Title: Rattus norvegicus GATA zinc finger domain containing 2B (Gatad2b)

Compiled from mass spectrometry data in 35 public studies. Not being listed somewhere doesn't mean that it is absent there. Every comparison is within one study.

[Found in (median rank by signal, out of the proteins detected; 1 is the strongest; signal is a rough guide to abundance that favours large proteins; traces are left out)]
• thymus; #850 of 3800 (1 study)
• INS-1E cells; #1400 of 6300 (2 studies, 1400 to 1500)
• astrocytes; #1100 of 3700 (1 study)
• heart primordium; #1600 of 7200 (1 study)
• primitive heart tube; #1600 of 7100 (1 study)
• cerebellum molecular layer; #1800 of 5100 (1 study)
• R28 cells; #1800 of 4200 (1 study)
• INS-1 cells; #2000 of 5000 (1 study)
• PC12 cells; #1700 of 3600 (1 study)
• cardiomyocytes; #1800 of 4000 (1 study)
• Sertoli cells; #1900 of 4400 (1 study)
• atrial cardiomyocytes; #2000 of 4400 (1 study)
• ovary; #1500 of 2400 (1 study)
• cortical neurons; #2300 of 4700 (1 study)
• bone marrow mesenchymal stromal cells; #3000 of 7300 (1 study)
• cultured neuronal cells; #2700 of 6300 (1 study)
• cerebellar white matter; #2500 of 4900 (1 study)
• NR8383 cells; #2900 of 6000 (1 study)
• neurointermediate lobe of pituitary; #3400 of 7400 (2 studies, 2800 to 3900)
• heart; #3400 of 6500 (2 studies, 2800 to 4000)
• submandibular gland; #3000 of 4700 (1 study)
• right atrium; #3400 of 5700 (1 study)
• brain; #3600 of 6100 (2 studies, 2300 to 4900)
• medial amygdala; #3100 of 4500 (1 study)
• hippocampus; #3900 of 6800 (4 studies, 2900 to 4500)
• left atrium; #3600 of 5600 (1 study)
• right ventricle; #3500 of 5300 (1 study)
• left ventricle; #3600 of 5400 (1 study)
• spinal cord; #4400 of 7100 (1 study)

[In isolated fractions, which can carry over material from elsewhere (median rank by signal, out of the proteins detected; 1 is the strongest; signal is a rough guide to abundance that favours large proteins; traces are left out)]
• INS-1E cells, nucleus; #670 of 9300 (1 study)
• INS-1E cells, membranes; #910 of 9300 (1 study)
• L6 myoblasts, membranes; #1600 of 6200 (1 study)

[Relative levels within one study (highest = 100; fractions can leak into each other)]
• fractions of INS-1E cells: nucleus 100, membranes 43, whole 26, cytoplasm 2

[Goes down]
• thapsigargin 200 nM (24 h) vs untreated — rat INS-1E insulinoma cells — 1.5× (n=2)
• 3 days of differentiation vs undifferentiated myoblasts — membrane-enriched fraction of rat L6 myoblast cell line differentiated into myotubes — 1.3× (n=3)
• 7-day myotubes vs undifferentiated myoblasts — membrane-enriched fraction of rat L6 myoblast cell line differentiated into myotubes — 1.5× (n=3)

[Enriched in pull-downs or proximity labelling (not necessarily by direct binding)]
• AKAP2 immunoprecipitation vs control IgG — anti-AKAP2 immunoprecipitations from primary rat cardiac fibroblasts — quantified only in AKAP2 IP (n=3)

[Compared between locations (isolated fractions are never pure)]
• cytoplasm vs total lysate — Rattus norvegicus INS-1E cells — 18× lower (n=3)
• nucleus vs total lysate — Rattus norvegicus INS-1E cells — 3.6× higher (n=3)

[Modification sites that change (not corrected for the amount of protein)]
• S129 phosphorylation (Q4V8E1): hyperosmotic stress vs untreated — differentiated rat L6 myotubes — 1.8× lower (n=3)
• S334 phosphorylation (Q4V8E1): hyperosmotic stress vs untreated — differentiated rat L6 myotubes — 2.7× higher (n=3)
• S338 phosphorylation (Q4V8E1): hyperosmotic stress vs untreated — differentiated rat L6 myotubes — 4.2× higher (n=3)
• S486 phosphorylation (Q4V8E1): hyperosmotic stress vs untreated — differentiated rat L6 myotubes — 3.4× higher (n=3)